**Schizosaccharomyces pombe ubp12 Probable ubiquitin carboxyl-terminal hydrolase 12 [O60079]**

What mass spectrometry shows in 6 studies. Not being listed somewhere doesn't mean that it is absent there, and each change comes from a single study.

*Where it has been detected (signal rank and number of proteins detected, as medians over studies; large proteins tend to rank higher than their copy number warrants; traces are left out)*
cultured cells — #580 of 1800 (4 studies, 140 to 1100)

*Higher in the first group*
phosphate starvation for 12 h vs phosphate-replete medium [culture medium of Schizosaccharomyces pombe cells grown in defined synthetic medium for 12 h]: 1.9x (n=3)

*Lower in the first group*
thiamine (3 h, slp1 repression) vs no thiamine (3 h) [fission yeast p41-nmt1:slp1 cells grown in EMM]: 2.8x (n=4)
thiamine (4 h, slp1 repression) vs 0 h [fission yeast p41-nmt1:slp1 cells grown in EMM]: 4.8x (n=4)
thiamine (5 h, slp1 repression) vs 0 h [fission yeast p41-nmt1:slp1 cells grown in EMM]: 3.9x (n=4)
thiamine (6 h, slp1 repression) vs 0 h [fission yeast p41-nmt1:slp1 cells grown in EMM]: 3.9x (n=4)
phosphate-free medium for 8 h vs before starvation [Schizosaccharomyces pombe whole-cell lysates]: 1.3x
phosphate-free medium for 12 h vs before starvation [Schizosaccharomyces pombe whole-cell lysates]: 1.3x